**Schizosaccharomyces pombe sec17 – Probable vesicular-fusion protein sec17 homolog**

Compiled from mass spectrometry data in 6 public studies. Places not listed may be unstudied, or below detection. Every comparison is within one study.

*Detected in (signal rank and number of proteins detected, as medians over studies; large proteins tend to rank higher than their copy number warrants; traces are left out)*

• cultured cells [no. 730 of 1800 (4 studies, 700 to 800)]

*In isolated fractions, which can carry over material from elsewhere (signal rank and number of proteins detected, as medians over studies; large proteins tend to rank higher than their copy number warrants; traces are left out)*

• cultured cells, culture medium [no. 560 of 2800 (1 study)]

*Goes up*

• fission yeast p41-nmt1:slp1 cells grown in EMM; thiamine (4 h, slp1 repression) vs 0 h: 1.6× (n=4)
• fission yeast p41-nmt1:slp1 cells grown in EMM; thiamine (5 h, slp1 repression) vs 0 h: 1.7× (n=4)
• fission yeast p41-nmt1:slp1 cells grown in EMM; thiamine (6 h, slp1 repression) vs 0 h: 1.7× (n=4)
• Schizosaccharomyces pombe whole-cell lysates; phosphate-free medium for 4 h vs before starvation: 1.4×
• Schizosaccharomyces pombe whole-cell lysates; phosphate-free medium for 8 h vs before starvation: 1.6×
• Schizosaccharomyces pombe whole-cell lysates; phosphate-free medium for 12 h vs before starvation: 1.8×
• Schizosaccharomyces pombe whole-cell lysates; phosphate-free medium for 24 h vs before starvation: 2.1×